Gallus gallus Hexosyltransferase (CSGALNACT2) [E1C2T4]

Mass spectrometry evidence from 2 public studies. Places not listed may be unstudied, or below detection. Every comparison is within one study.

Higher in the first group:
day 15 vs day 1 of chondrogenic culture [chondrogenic micromass cultures from chicken embryonic limb bud chondroprogenitor cells]: 3.7x (n=3)
day 6 vs day 1 of chondrogenic culture [chondrogenic micromass cultures from chicken embryonic limb bud chondroprogenitor cells]: 4.1x (n=3)

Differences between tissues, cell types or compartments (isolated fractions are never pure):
migrasomes (collagen) vs cell body [Gallus gallus embryo cells]: 2.4x higher (n=3)